## Danio rerio SIN3-HDAC complex-associated factor,-like (fam60al)

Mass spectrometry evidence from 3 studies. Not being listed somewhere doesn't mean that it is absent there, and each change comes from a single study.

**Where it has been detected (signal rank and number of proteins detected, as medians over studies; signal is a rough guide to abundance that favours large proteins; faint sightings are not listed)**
- larva: #920 of 1300 (1 study)
- larval trunk: #2500 of 5700 (1 study)
- atrium: #3300 of 5300 (1 study)